E3 ubiquitin-protein ligase RBX1 (RBX1), Sus scrofa [A0A287B501]

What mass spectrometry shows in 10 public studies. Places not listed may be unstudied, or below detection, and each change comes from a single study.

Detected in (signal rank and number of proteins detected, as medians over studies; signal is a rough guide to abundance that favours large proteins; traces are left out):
- pituitary gland	no. 780 of 6400 (1 study)
- longissimus dorsi muscle	no. 920 of 5100 (1 study)
- sperm	no. 580 of 1700 (1 study)
- sperm	no. 640 of 1800 (1 study)
- pancreatic ductal organoids	no. 1900 of 8300 (1 study)
- lung	no. 1500 of 4200 (2 studies)
- heart left ventricle	no. 1400 of 3500 (1 study)
- pancreas	no. 2200 of 6900 (1 study)
- airway leukocytes	no. 1600 of 2400 (1 study)
- cerebral cortex	no. 2400 of 4600 (1 study)
- caudate nucleus	no. 2700 of 5100 (1 study)